## Proteins of the midgut of unfed Ixodes ricinus larvae [1-400 of 800]

Midguts were dissected from larvae of the tick Ixodes ricinus that had hatched but not yet taken their first blood meal, and were pooled because each is tiny. Ticks cannot make haem, and newly hatched larvae carry maternal haem stored in their midguts bound to vitellins, the yolk proteins derived from vitellogenin. The search database was supplemented with two full-length tick vitellogenin sequences.

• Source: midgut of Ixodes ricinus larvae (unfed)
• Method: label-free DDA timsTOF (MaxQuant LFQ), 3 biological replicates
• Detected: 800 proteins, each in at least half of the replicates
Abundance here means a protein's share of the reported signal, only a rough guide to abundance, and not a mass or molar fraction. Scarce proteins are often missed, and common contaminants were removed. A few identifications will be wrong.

1. Putative secreted protein (V5H5D1) — 75000 ppm
2. Putative vitellogenin 2 (A0A147BKD0) — 31000 ppm
3. Putative kunitz (A0A6B0V2R9) — 31000 ppm
4. IricT00003413-PA — 25000 ppm
5. Actin (act) — 24000 ppm
6. Putative tick til 3 (V5IDG7) — 18000 ppm
7. Ferritin (Fer) — 17000 ppm
8. Putative cathepsin l-like cysteine proteinase b (A0A0K8REA0) — 12000 ppm
9. Putative regulatory subunit of protein phosphatase 1 ppz1p and subunit of ppcdc (A0A131Y974) — 10000 ppm
10. Putative serine protease inhibitor (A0A131Y5D8) — 10000 ppm
11. Peptidyl-prolyl cis-trans isomerase (ppiA) — 9800 ppm
12. Catalase (A0A0K8RIX4) — 9400 ppm
13. Putative midgut cysteine proteinase 2 (V5GJA7) — 9200 ppm
14. Putative secreted protein (A0A131Y8X2) — 9100 ppm
15. Superoxide dismutase (A0A0K8RHC8) — 8900 ppm
16. Putative basic tail protein (A0A0K8RH20) — 8600 ppm
17. Putative secreted cysteine rich protein (A0A131Y6K8) — 8500 ppm
18. Putative histone (A0A131Y6E8) — 7900 ppm
19. Putative tropomyosin (A0A6B0V6K2) — 7800 ppm
20. Fructose-bisphosphate aldolase (A0A0K8RL54) — 7800 ppm
21. Putative fatty acid-binding protein fabp (A0A0K8RLE6) — 7500 ppm
22. 60S acidic ribosomal protein P2 (V5GZA5) — 6800 ppm
23. Uncharacterized protein (V5H1F1) — 6600 ppm
24. Dipeptidyl peptidase 1 (A8D0K2) — 6400 ppm
25. Putative muscle lim protein isoform a isoform (A0A0K8R6Q5) — 6200 ppm
26. Putative tropomyosin (V5I1U7) — 6000 ppm
27. Sodium/potassium-transporting ATPase subunit alpha (A0A147BVM6) — 5700 ppm
28. Putative serine protease-like protein (V5HAY7) — 5600 ppm
29. Putative neural cell adhesion molecule l1 (A0A131Y8R2) — 5600 ppm
30. Putative conserved secreted protein (V5HFH8) — 5500 ppm
31. ATP synthase subunit beta (A0A131XZ18) — 5400 ppm
32. Putative formyltetrahydrofolate dehydrogenase (V5GYX8) — 5000 ppm
33. Putative til domain protein (A0A0K8RNV1) — 5000 ppm
34. Putative grp-3 498 glycine rich family (V5HCT7) — 5000 ppm
35. Putative microplusin preprotein (A0A090XAL2) — 4900 ppm
36. Putative heat shock cognate 70 isoform 1 (A0A0K8R9H1) — 4800 ppm
37. Putative death-associated protein 1 (V5HKX7) — 4500 ppm
38. Elongation factor 1-alpha (EF1alpha) — 4400 ppm
39. Putative vitellogenin-2 (V5GJN1) — 4300 ppm
40. Putative histone h1 (A0A0K8RAB8) — 4300 ppm
41. Putative conserved secreted protein (V5I1C9) — 4200 ppm
42. Putative heat shock-related protein (A0A0K8R996) — 4200 ppm
43. Putative secreted protein (A0A131Y5T9) — 4100 ppm
44. Putative low-density lipoprotein receptor (A0A6B0VDN0) — 4100 ppm
45. Putative alpha crystallins (V5HGY8) — 3900 ppm
46. Putative 60s acidic ribosomal protein p1 (V5HZT0) — 3900 ppm
47. Putative granulin (V5H3E8) — 3800 ppm
48. Glyceraldehyde-3-phosphate dehydrogenase (GAPDH) — 3800 ppm
49. Putative heat shock-related protein (A0A6B0V618) — 3800 ppm
50. 10 kDa heat shock protein, mitochondrial (V5HMV9) — 3700 ppm
51. Putative rna-binding protein lark (A0A0K8RHH1) — 3700 ppm
52. Putative grp-3 322 glycine rich family (V5H0H2) — 3600 ppm
53. Putative myosin class i heavy chain (V5I4B8) — 3500 ppm
54. Putative secreted protein (V5H3J1) — 3500 ppm
55. Inosine-5-monophosphate dehydrogenase (A0A131Y187) — 3400 ppm
56. ATP synthase subunit d, mitochondrial (A0A0K8RB29) — 3400 ppm
57. Putative myosin alkali light chain protein (A0A131YBS6) — 3400 ppm
58. Putative glutathione s-transferase (A0A147BI33) — 3300 ppm
59. Putative glycine rich protein (A0A0K8RPW2) — 3200 ppm
60. Putative farnesoic acid o-methyltransferase (A0A0K8RGT3) — 3200 ppm
61. Putative glycine rich protein (A0A147BV67) — 3200 ppm
62. Putative 60 kDa heat shock protein mitochondrial (V5HJX1) — 3200 ppm
63. Putative conserved secreted protein (V5ID45) — 3200 ppm
64. ATP synthase subunit alpha (A0A0K8R485) — 3100 ppm
65. Bifunctional purine biosynthesis protein ATIC (V5IJL0) — 3100 ppm
66. Glutathione peroxidase (A0A090X8N8) — 3000 ppm
67. Putative sodium/potassium-transporting atpase subunit beta-2-like protein (A0A0K8R6L0) — 3000 ppm
68. Putative til domain protein (A0A6B0U9N6) — 3000 ppm
69. Calreticulin (A0A2L1FDS6) — 2900 ppm
70. Alpha-galactosidase (A0A6B0VE25) — 2900 ppm
71. Putative 14-3-3 logues (V5HMU2) — 2800 ppm
72. Putative hydrolytic enzyme of the alpha/beta hydrolase fold (V5IJN1) — 2800 ppm
73. phosphopyruvate hydratase (A0A0K8RCB1) — 2800 ppm
74. Putative atp synthase h+ transporting mitochondrial f1 complex delta subunit (A0A0K8R9I0) — 2800 ppm
75. Putative chymotrypsin-c (A0A131XYL3) — 2700 ppm
76. Eukaryotic translation initiation factor 5A (A0A0K8RI59) — 2600 ppm
77. Putative secreted protein (A0A0K8RBZ0) — 2600 ppm
78. Glutathione peroxidase (B6V3B5) — 2600 ppm
79. Putative cell-matrix adhesion (V5HCH2) — 2500 ppm
80. Heat shock protein 83 (A0A0K8R8N9) — 2400 ppm
81. Cytochrome c oxidase subunit 5A, mitochondrial (A0A131Y3G2) — 2400 ppm
82. Putative squid (A0A6B0V8R0) — 2400 ppm
83. Putative vitellogenin (A0A090XDX7) — 2400 ppm
84. Putative glutathione s-transferase (V5HK86) — 2400 ppm
85. Putative dorsal switch protein 1 (A0A0K8RGA7) — 2300 ppm
86. Putative differentiation-related protein (A0A0K8RDN7) — 2200 ppm
87. Putative tick cistatins 1 (V5IGM5) — 2200 ppm
88. Putative myosin class ii heavy chain (A0A131Y4I2) — 2200 ppm
89. Putative actin-binding cytoskeleton protein filamin (A0A6B0VGE8) — 2100 ppm
90. Heme-inducible glutathione S-transferase (GST1) — 2100 ppm
91. Putative secreted protein (V5HNL0) — 2100 ppm
92. Uncharacterized protein (A0A131XRE0) — 2100 ppm
93. Putative actin (A0A131XSH9) — 2000 ppm
94. Putative phosphoribosylamidoimidazole-succinocarboxamide synthase (A0A131XVF9) — 2000 ppm
95. Putative lysosomal pro-x carboxypeptidase (A0A147BKM0) — 2000 ppm
96. methenyltetrahydrofolate cyclohydrolase (A0A0K8R6D3) — 2000 ppm
97. Putative elongation factor 1-beta (A0A131XUJ4) — 2000 ppm
98. Glutamine synthetase (V5HHJ9) — 2000 ppm
99. Putative 16 kDa thioredoxion (A0A0K8RA69) — 2000 ppm
100. GTP-binding nuclear protein (A0A131Y086) — 2000 ppm
101. Putative ciboulot (A0A0K8RIY6) — 2000 ppm
102. Calponin (A0A131YC21) — 1900 ppm
103. Protein quiver (A0A131Y743) — 1900 ppm
104. Proteasome subunit alpha type (A0A0K8RHF0) — 1900 ppm
105. arginine kinase (A0A131Y4M7) — 1900 ppm
106. Putative intracellular cholesterol transport (V5I484) — 1900 ppm
107. Putative antimicrobial peptide microplusin (V5GGW5) — 1900 ppm
108. Defensin (E3SS15) — 1900 ppm
109. Putative vitellogenin (A0A6B0VFW3) — 1900 ppm
110. Succinate--CoA ligase (A0A090X7R7) — 1900 ppm
111. Putative substrate adhesion-dependent cell spreading (V5ICQ8) — 1800 ppm
112. Putative basic tail protein (A0A0K8RIK3) — 1800 ppm
113. 40S ribosomal protein SA (V5HHH1) — 1800 ppm
114. Putative cytochrome c oxidase subunit vib isoform 1 (V5II49) — 1800 ppm
115. Putative hu li tai shao (V5GZD5) — 1800 ppm
116. Cytochrome c oxidase subunit 4 (A0A131XVQ0) — 1800 ppm
117. Putative troponin t skeletal muscle (V5HJY1) — 1800 ppm
118. Peptidyl-prolyl cis-trans isomerase (V5IHW2) — 1700 ppm
119. Putative mitochondrial-processing peptidase subunit beta (A0A131XNF3) — 1700 ppm
120. 60S ribosomal protein L12 (A0A0K8RH73) — 1700 ppm
121. Putative formyltetrahydrofolate dehydrogenase (A0A147BL70) — 1700 ppm
122. Putative beta-spectrin (V5HC54) — 1700 ppm
123. fructose-bisphosphatase (A0A131Y1T9) — 1700 ppm
124. aldehyde dehydrogenase (NAD(+)) (A0A131Y0J3) — 1700 ppm
125. Putative cathepsin b (V5HDT5) — 1600 ppm
126. Malate dehydrogenase (A0A131XZW1) — 1600 ppm
127. Putative secreted protein (A0A131Y9N9) — 1600 ppm
128. Putative antimicrobial peptide microplusin (V5I4Z6) — 1600 ppm
129. Putative alternative splicing factor (V5HPP9) — 1600 ppm
130. Putative netrin axonal chemotropic factor (A0A6B0VG42) — 1600 ppm
131. Putative ribosomal protein s19 (A0A0K8RAB2) — 1600 ppm
132. Protein disulfide-isomerase (A0A0K8RJV4) — 1600 ppm
133. 40S ribosomal protein S20 (A0A0K8RBF2) — 1600 ppm
134. Prohibitin (A0A131Y2B4) — 1600 ppm
135. Putative translation initiation factor 5b eif-5b (A0A131Y476) — 1600 ppm
136. Protein disulfide-isomerase (A0A0K8R3S4) — 1500 ppm
137. 40S ribosomal protein S12 (A0A0K8RHY9) — 1500 ppm
138. PA107 (A0A0K8RHD9) — 1500 ppm
139. Putative biotinidase and vanin (A0A131Y3F2) — 1500 ppm
140. Trifunctional purine biosynthetic protein adenosine-3 (A0A131Y1X7) — 1500 ppm
141. Histone H2A (A0A0K8RIJ1) — 1500 ppm
142. Putative alkyl hydroperoxide reductase thiol specific antioxidant (A0A0K8R7J5) — 1500 ppm
143. Putative erythrocyte membrane protein 1 (V5IEY6) — 1500 ppm
144. Putative rna-binding protein musashi/mrna cleavage and polyadenylation factor i complex (A0A131YB84) — 1400 ppm
145. Putative secreted protein (V5HHC0) — 1400 ppm
146. Putative peritrophic membrane chitin binding protein (V5IES6) — 1400 ppm
147. Putative translation elongation factor 2 (A0A131XQ15) — 1400 ppm
148. Phospholipase B-like (V5H983) — 1400 ppm
149. Putative cysteine s-methyltransferase (V5HKG8) — 1400 ppm
150. Putative cystatin-2 (V5H0Y7) — 1400 ppm
151. Aconitate hydratase, mitochondrial (A0A6B0VEI7) — 1400 ppm
152. Putative atpase inhibitor (A0A0K8RIT3) — 1400 ppm
153. Putative glycine-rich secreted protein 95 (A0A090XDF4) — 1400 ppm
154. Putative heat shock 70 kDa protein 5 (A0A0K8RIU3) — 1400 ppm
155. glutathione transferase (A0A0K8RKT7) — 1300 ppm
156. 60S ribosomal protein L21 (A0A0K8RIY8) — 1300 ppm
157. phosphoenolpyruvate carboxykinase (GTP) (A0A0K8R3P5) — 1300 ppm
158. Putative aminopeptidase (A0A147BUI6) — 1300 ppm
159. Putative transketolase (A0A131Y234) — 1300 ppm
160. Putative glycine-rich cell wall structural protein 1.0 (A0A6B0UXI2) — 1300 ppm
161. Spectrin beta chain (V5GYK8) — 1300 ppm
162. Putative synaptic vesicle membrane protein vat-1 log-like isoform x1 (A0A131XZT3) — 1300 ppm
163. beta-N-acetylhexosaminidase (V5ICC8) — 1300 ppm
164. Putative conserved secreted protein (A0A6B0VAD8) — 1200 ppm
165. Hemelipoglyco-carrier protein CP3 (cp3) — 1200 ppm
166. Putative 60s ribosomal protein l23 (A0A0K8R8C3) — 1200 ppm
167. Catalase (A0A131XUB4) — 1200 ppm, found in 2 of 3
168. Putative myosin class v heavy chain (V5I3C9) — 1200 ppm
169. Putative mediator of rna polymerase ii transcription subunit 26 (V5H1C5) — 1200 ppm
170. Putative netrin axonal chemotropic factor (A0A6B0VI09) — 1200 ppm
171. Putative glyoxylate/hydroxypyruvate reduct (V5GSI9) — 1200 ppm
172. Cytochrome b-c1 complex subunit Rieske, mitochondrial (V5IFS7) — 1200 ppm
173. Putative ubiquinol cytochrome c reductase subunit qcr2 (A0A131Y9D2) — 1200 ppm
174. Putative dihydroorotase (A0A131XVM5) — 1200 ppm
175. D-3-phosphoglycerate dehydrogenase (A0A147BVF8) — 1100 ppm
176. isocitrate dehydrogenase (NADP(+)) (A0A131XX59) — 1100 ppm
177. Putative alternative splicing factor (V5HF90) — 1100 ppm
178. AV422 (A0A8F3C463) — 1100 ppm
179. Prohibitin (A0A0K8RFN3) — 1100 ppm
180. Putative secreted protein (A0A131Y9C2) — 1100 ppm
181. Putative til domain protein (A0A0K8RIE5) — 1100 ppm
182. Formimidoyltransferase-cyclodeaminase (A0A131XP82) — 1100 ppm
183. Putative phosphatidylethanolamine-binding protein 1 (A0A0K8R2W1) — 1100 ppm
184. Putative nidogen (V5ICX2) — 1100 ppm
185. Putative medium-chain acyl-coa dehydrogenase (A0A0K8RJ68) — 1100 ppm
186. Antimicrobial peptide microplusin (A0A131Y3G1) — 1100 ppm
187. Putative microplusin (A0A6B0US26) — 1000 ppm
188. Putative secreted protein (A0A6B0V5J8) — 1000 ppm
189. Putative enoyl-coa hydratase (A0A131XXT4) — 1000 ppm
190. Putative serum amyloid a protein (A0A147BIF9) — 1000 ppm
191. Putative 60s ribosomal protein l24 (A0A0K8R9L3) — 1000 ppm
192. Putative tropomyosin-1 isoform 9a/a/b-like isoform x13 (A0A6B0V3C3) — 1000 ppm
193. Putative nuclease sensitive element-binding protein (V5IJP4) — 1000 ppm
194. Putative secreted protein (V5H7H0) — 1000 ppm, found in 2 of 3
195. Putative copper chaperone atox1 aedes aegypti copper chaperone atox1 (A0A0K8R7L2) — 1000 ppm
196. Putative aldehyde dehydrogenase (A0A131Y1U1) — 1000 ppm
197. Putative conserved secreted protein (A0A0K8RGE6) — 1000 ppm
198. Putative k-similarity type rna binding protein (A0A6B0VGB3) — 1000 ppm
199. Putative ribosomal protein (rpl4) — 1000 ppm
200. Putative microplusin (A0A0K8RHV4) — 990 ppm
201. Putative metallopeptidase (A0A131Y2X7) — 990 ppm
202. Profilin (A0A131Y447) — 990 ppm
203. Putative lamin (V5IF43) — 980 ppm
204. Putative trypsin inhibitor like cysteine rich domain protein (A0A147BXA1) — 970 ppm
205. aldehyde dehydrogenase (NAD(+)) (V5HJW3) — 970 ppm
206. 40S ribosomal protein S6 (A0A0K8RFJ9) — 970 ppm
207. Putative salivary kunitz domain protein (A0A147BW46) — 950 ppm
208. Putative epoxide hydrolase 1 (A0A147BSA6) — 950 ppm
209. Transcription factor BTF3 (V5HBZ0) — 950 ppm
210. Putative 3-ketoacyl-coa thiolase (V5H9R8) — 940 ppm
211. Putative neurexin iii-alpha (V5ICJ0) — 930 ppm
212. Putative ml domain-containing protein (A0A131Y6A1) — 930 ppm
213. S-(hydroxymethyl)glutathione dehydrogenase (A0A131Y077) — 930 ppm
214. Putative spermidine synthase (A0A0K8RKB3) — 920 ppm
215. Putative g-protein beta subunit (A0A131XY76) — 920 ppm
216. Putative salivary lipocalin (V5HBZ1) — 910 ppm
217. Putative ca2+-binding actin-bundling protein (V5GPX7) — 890 ppm
218. Putative 40s ribosomal protein s3 (A0A0K8RGF8) — 890 ppm
219. Putative low-density lipoprotein receptor-related protein 1b (V5H237) — 890 ppm
220. Alpha-galactosidase (V5GIZ7) — 890 ppm
221. Superoxide dismutase (A0A0K8RG37) — 890 ppm
222. 4a-hydroxytetrahydrobiopterin dehydratase (A0A131Y9F5) — 890 ppm
223. Putative nadh:ubiquinone oxidoreductase ndufs6/13 kDa subunit (A0A0K8RBZ3) — 880 ppm
224. Peptidase M20 domain-containing protein 2 (A0A131XVD3) — 870 ppm
225. Putative fasciclin (A0A147BSD0) — 870 ppm
226. Putative cytochrome c oxidase polyprotein vb (V5HPF7) — 860 ppm
227. Tubulin alpha chain (TUBB) — 860 ppm
228. ATP synthase subunit alpha (A0A0K8R3H6) — 850 ppm
229. F-actin-capping protein subunit alpha (A0A090XD08) — 850 ppm, found in 2 of 3
230. Putative secreted protein (V5HBI1) — 840 ppm
231. Putative hydroxysteroid dehydrogenase-like protein 2 (A0A131XUN1) — 830 ppm
232. T-complex protein 1 subunit gamma (A0A131Y078) — 830 ppm
233. cystathionine gamma-lyase (A0A0K8RQR0) — 830 ppm
234. Putative ixodegrin protein (A0A0K8R4N2) — 830 ppm
235. Isocitrate dehydrogenase (A0A0K8R4R6) — 820 ppm
236. vesicle-fusing ATPase (A0A147BV70) — 820 ppm
237. Putative secreted protein (V5ICK7) — 820 ppm
238. Putative secreted protein (A0A131Y7K5) — 810 ppm
239. Transaldolase (A0A0K8RE52) — 810 ppm
240. Putative tata-binding protein-associated factor 2n (V5HYG3) — 810 ppm
241. Adenosylhomocysteinase (A0A0K8R690) — 810 ppm
242. Heat shock protein 83 (A0A0K8RGG2) — 810 ppm
243. Putative splicing factor sc35 (A0A0K8RNP8) — 810 ppm
244. Putative mitochondrial volatge dependent anion-selective channel (A0A0K8RNI3) — 800 ppm
245. Putative metalloexopeptidase (A0A0K8R3X9) — 800 ppm
246. Putative ribosomal protein s16 (A0A0K8RLV6) — 800 ppm
247. Putative plasminogen activator inhibitor 1 rna-binding protein (A0A6B0VC84) — 790 ppm
248. Translationally-controlled tumor protein homolog (A0A0K8R9F2) — 790 ppm
249. Putative 3-ketoacyl-coa thiolase mitochondrial (A0A131XWM5) — 780 ppm
250. Putative translation initiation inhibitor (A0A0K8RLA4) — 780 ppm
251. Peptidyl-prolyl cis-trans isomerase (A0A0K8RJQ1) — 780 ppm, found in 2 of 3
252. Malate dehydrogenase, mitochondrial (A0A0K8RNA0) — 780 ppm
253. Putative secreted protein (A0A131Y5B8) — 780 ppm
254. Adenylosuccinate lyase (V5HYY4) — 770 ppm
255. Annexin (A0A131Y406) — 760 ppm
256. RRM domain-containing protein (A0A131XTH3) — 760 ppm
257. Putative receptor-mediated endocytosis (A0A131Y6H4) — 760 ppm
258. tRNA selenocysteine-associated protein 1 (A0A147BTB4) — 750 ppm
259. Putative ras-related protein rab-1a (A0A131XU88) — 750 ppm
260. Putative prostamide/prostaglandin f synthase (A0A131Y9K5) — 740 ppm
261. Putative cathepsin d (V5HCK7) — 740 ppm
262. Putative salivary cystatin (A0A6B0USA3) — 730 ppm
263. NADH-ubiquinone oxidoreductase 75 kDa subunit, mitochondrial (A0A131Y0A6) — 730 ppm
264. Low molecular weight phosphotyrosine protein phosphatase (A0A6B0UWN3) — 730 ppm
265. protein disulfide-isomerase (V5HI92) — 730 ppm
266. Putative cholesterol transport protein (V5IK31) — 730 ppm, found in 2 of 3
267. Putative alpha-macroglobulin (V5H7Z4) — 730 ppm
268. Putative heat shock protein 105 kDa (A0A131XSE5) — 720 ppm
269. Putative cathepsin b (V5I2X9) — 720 ppm
270. Putative troponin i (A0A0K8R7S4) — 720 ppm
271. Cathepsin D2 (E7E820) — 720 ppm
272. Putative conserved secreted protein (A0A6B0USY6) — 720 ppm
273. Putative two thyropin domains protein (A0A0K8RBA1) — 710 ppm
274. Putative antigen b membrane protein (A0A147BMG4) — 710 ppm
275. Putative vesicle-associated membrane protein/synaptobrevin-binding protein (V5I5E9) — 710 ppm
276. 60S ribosomal protein L23 (V5I0X4) — 710 ppm, found in 2 of 3
277. Putative conserved secreted protein (V5HBP7) — 710 ppm
278. Putative transcription factor nfat subunit nf90 (V5HVY0) — 700 ppm
279. Putative secreted protein (A0A131XTD5) — 700 ppm
280. Putative macrophage migration inhibitory factor (A0A0K8RC31) — 700 ppm
281. 40S ribosomal protein S8 (A0A0K8RQ35) — 700 ppm
282. Triosephosphate isomerase (A0A131Y250) — 700 ppm
283. Putative vitellogenin-2 (A0A6B0VGF6) — 690 ppm
284. Putative lipocalin-2 1 lipocalin (V5H5C1) — 690 ppm
285. Ribosomal protein (A0A0K8RGU4) — 680 ppm
286. Dolichyl-diphosphooligosaccharide--protein glycosyltransferase subunit 1 (A0A0K8RP16) — 680 ppm
287. Vinculin (V5IK57) — 680 ppm
288. Elongation factor Tu (A0A131XPJ4) — 670 ppm
289. Putative delta-1-pyrroline-5-carboxylate dehydrogenase (A0A0K8RQN0) — 670 ppm
290. Putative asparaginase (V5IB86) — 670 ppm
291. Ribosomal protein L19 (A0A131XX88) — 670 ppm
292. Putative glutathione s-transferase (A0A131Y2V0) — 670 ppm
293. Putative splicing factor hnrnp-f (A0A131XXI3) — 670 ppm
294. Putative cell adhesion molecule (A0A131XWT7) — 660 ppm
295. Staphylococcal nuclease domain-containing protein (V5GZ29) — 660 ppm
296. Putative cellular response to hypoxia (V5H035) — 660 ppm
297. ATP synthase subunit e, mitochondrial (V5H1M0) — 660 ppm
298. Putative heat shock protein (A0A0K8R774) — 660 ppm
299. glutamate dehydrogenase (A0A0K8RHR0) — 650 ppm
300. Phosphoglycerate kinase (V5HHU3) — 650 ppm
301. Moesin/ezrin/radixin homolog 1 (A0A131XZG4) — 650 ppm
302. Putative secreted protein (A0A090X9D1) — 650 ppm
303. Proteasome subunit beta (A0A0K8R709) — 650 ppm
304. Putative elongation factor-1 gamma (A0A131XYJ4) — 650 ppm, found in 2 of 3
305. Putative cell adhesion molecule (A0A147BXB7) — 650 ppm
306. Putative microplusin (A0A0K8RHS7) — 650 ppm
307. Putative myosin regulatory light chain ef-hand protein (A0A131YAM8) — 640 ppm
308. Putative g protein (A0A131Y0F3) — 640 ppm
309. Moesin/ezrin/radixin homolog 1 (A0A090XC63) — 640 ppm
310. Putative vitellogenin-1 (V5H340) — 630 ppm
311. Putative heat shock protein (A0A0K8RE86) — 630 ppm
312. NADH dehydrogenase [ubiquinone] iron-sulfur protein 5 (A0A0K8R549) — 620 ppm
313. Putative palmitoyl protein thioesterase (A0A0K8RPS1) — 620 ppm
314. Putative stretch regulated skeletal muscle protein (V5I5P9) — 620 ppm
315. Putative gamma-interferon inducible lysosomal thiol reductase (V5H1B1) — 620 ppm
316. 40S ribosomal protein S2 (A0A0K8RM25) — 620 ppm
317. NADH dehydrogenase [ubiquinone] 1 beta subcomplex subunit 9 (A0A0K8RAU1) — 620 ppm
318. Putative salivary lipocalin (A0A0K8RGP5) — 610 ppm
319. 60S ribosomal protein L32 (rpl32) — 600 ppm
320. Putative acetyl-coa acetyltransferase (A0A6B0VB81) — 600 ppm
321. Putative ribosomal protein p0 (V5HJ39) — 600 ppm
322. Putative nucleoside phosphatase (A0A090XAA0) — 600 ppm
323. 40S ribosomal protein S4 (rps4) — 600 ppm, found in 2 of 3
324. beta-N-acetylhexosaminidase (V5GL09) — 600 ppm
325. Carbonic anhydrase (V5HFI7) — 600 ppm
326. Putative actin-binding lim zn-finger protein limatin involved in axon guidance (V5HPS8) — 600 ppm
327. Citrate synthase (A0A131Y0R0) — 590 ppm
328. Putative 3-hydroxyacyl-coa dehydrogenase (A0A131Y3K2) — 590 ppm
329. Putative cytochrome c (A0A0K8RCH0) — 590 ppm
330. T-complex protein 1 subunit eta (V5HRQ3) — 580 ppm
331. Succinate--CoA ligase (A0A0K8RD89) — 580 ppm
332. ATP synthase subunit O, mitochondrial (A0A0K8R8N0) — 580 ppm
333. Putative m20 peptidase aminoacylase 1-like protein 2 (A0A131Y5P2) — 570 ppm
334. GMP synthase (glutamine-hydrolyzing) (V5I554) — 570 ppm
335. RRM domain-containing protein (A0A131XUM8) — 570 ppm
336. Ir86-1 protein (E5D589) — 570 ppm
337. 60S ribosomal protein L28 (A0A0K8RA40) — 570 ppm
338. Putative 60s ribosomal protein l10 (V5GZ88) — 560 ppm
339. Putative ankyrin (V5H7N7) — 560 ppm
340. Putative microtubule associated complex (V5IFC3) — 560 ppm
341. Putative ca2+-binding protein regucalcin/smp30 (A0A131XZX2) — 560 ppm
342. Putative heat shock 70 kDa protein (A0A0K8RIK6) — 550 ppm
343. Putative tho complex subunit 4 (V5HQ82) — 550 ppm
344. Putative myosin essential light chain ef-hand protein superfamily (A0A0K8R3E7) — 550 ppm
345. Adenosine kinase (A0A131Y010) — 550 ppm
346. phosphoribosylformylglycinamidine synthase (V5HDX7) — 550 ppm
347. Putative cytotoxin-like protein (A0A0K8R7N7) — 550 ppm, found in 2 of 3
348. Putative ribosomal protein (A0A0K8RD43) — 550 ppm
349. Choline transporter-like protein (A0A6B0VEA2) — 540 ppm, found in 2 of 3
350. Putative secreted protein (A0A6B0V713) — 540 ppm
351. Putative talin (V5IGE5) — 540 ppm
352. Acetyl-CoA hydrolase (A0A0K8RB95) — 540 ppm
353. Putative serine/threonine-protein kinase kinx (A0A147BE68) — 540 ppm
354. Tetraspanin (V5ICR4) — 540 ppm
355. 40S ribosomal protein S17 (A0A0K8RQF4) — 540 ppm, found in 2 of 3
356. Cytochrome b-c1 complex subunit 6 (A0A0K8R8C9) — 530 ppm
357. Putative vesicle-associated membrane protein 1 vamp-1 synaptobrevin-1 isoform 2 ciona intestinalis (V5HBP8) — 530 ppm
358. Putative macrophage migration inhibitory factor (A0A131Y3D0) — 530 ppm
359. Ubiquitin carboxyl-terminal hydrolase (A0A131Y8Y7) — 530 ppm
360. Putative adenine phosphoribosyltransferase (A0A0K8R316) — 530 ppm
361. Putative glucosidase ii catalytic alpha subunit (A0A131Y129) — 520 ppm
362. Putative actin depolymerizing factor (A0A0K8RLA6) — 520 ppm
363. Putative peritrophic membrane chitin binding protein (A0A131XT52) — 520 ppm
364. Putative igf-ii mrna-binding protein imp (A0A131XY52) — 510 ppm
365. Putative microplusin (A0A6B0UTF6) — 510 ppm
366. Nucleoside diphosphate kinase (A0A131XYT8) — 510 ppm
367. alanine transaminase (V5H2R4) — 510 ppm
368. Uncharacterized protein (V5H3Q0) — 510 ppm
369. Elongation factor 1-alpha (A0A0K8RID7) — 510 ppm
370. ATP synthase subunit b (A0A0K8RG43) — 510 ppm
371. Putative safb-like transcription modulator (V5HU04) — 510 ppm
372. Coiled-coil tumor protein d52 (A0A090XC04) — 500 ppm
373. Putative heat shock protein (A0A131XWM9) — 500 ppm
374. Beta-hexosaminidase (V5H217) — 500 ppm
375. Putative cell adhesion molecule (A0A090XDS0) — 500 ppm
376. Putative scp-like extracellular protein (A0A147BWC7) — 490 ppm
377. alpha-glucosidase (A0A0K8R390) — 490 ppm
378. Putative prosaposin (A0A0K8RRK3) — 490 ppm, found in 2 of 3
379. Putative muscle-specific protein (V5H7D9) — 490 ppm
380. Putative lipocal-1 1 lipocalin (V5HSY3) — 490 ppm
381. Malate dehydrogenase (V5H8F2) — 490 ppm
382. T-complex protein 1 subunit alpha (A0A131Y524) — 490 ppm
383. Putative rna-binding protein musashi (A0A131XZU4) — 480 ppm
384. V-type proton ATPase subunit G (A0A0K8RDX3) — 480 ppm
385. T-complex protein 1 subunit theta (A0A131Y081) — 480 ppm
386. Putative serine carboxypeptidase (A0A6B0VC68) — 480 ppm
387. H(+)-transporting two-sector ATPase (A0A131XYH9) — 480 ppm
388. Putative dihydropteridine reductase dhpr/qdpr (V5H5K1) — 480 ppm
389. formate--tetrahydrofolate ligase (A0A090XDT2) — 470 ppm
390. Proteasome subunit alpha type (A0A131XXH7) — 470 ppm
391. Putative til domain protein (A0A147BWM9) — 470 ppm
392. Putative chemokine-like factor superfamily 4 protein (V5IGH3) — 460 ppm
393. Putative cathepsin b-like cysteine protease form 1 (A0A131XWK6) — 460 ppm
394. Putative myosin regulatory light chain ef-hand protein superfamily (V5H4R6) — 460 ppm, found in 2 of 3
395. Putative vitellogenin-2 (V5H7G7) — 460 ppm
396. Ribonucloprotein (A0A0K8RLH7) — 460 ppm
397. Putative cathepsin b (A0A0K8RDY9) — 460 ppm
398. T-complex protein 1 subunit beta (A0A0K8RAM4) — 460 ppm
399. Putative heteroproteinous nuclear ribonucleoprotein u-like 1 (V5I066) — 460 ppm
400. Putative hydroxyacylglutathione hydrolase (A0A0K8RKN6) — 460 ppm

Yolk proteins are prominent near the top, including vitellogenin 2, one of the added full-length vitellogenin sequences (IricT00003413-PA) and vitellogenin-2, together with ferritin, consistent with maternal stores of yolk, iron and haem. Digestive enzymes such as a cathepsin L-like cysteine proteinase, midgut cysteine proteinase 2 and dipeptidyl peptidase 1 are already present before any meal. Tropomyosin and a muscle LIM protein suggest some visceral muscle or adjacent tissue in these small dissections.